**PPFIA-binding protein 1a (ppfibp1a), Danio rerio**

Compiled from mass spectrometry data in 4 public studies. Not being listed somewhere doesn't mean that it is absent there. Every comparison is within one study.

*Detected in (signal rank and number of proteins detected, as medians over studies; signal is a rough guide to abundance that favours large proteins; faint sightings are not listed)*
* embryo	no. 2000 of 3800 (1 study)
* atrium	no. 2800 of 5300 (1 study)
* ventricle	no. 3200 of 5000 (1 study)
* liver	no. 3400 of 5200 (1 study)

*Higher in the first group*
* day 28 (late stationary phase) vs day 4 (early exponential phase) [zebrafish PAC2 embryonic cell line cultured cells]: 1.9-fold (n=3)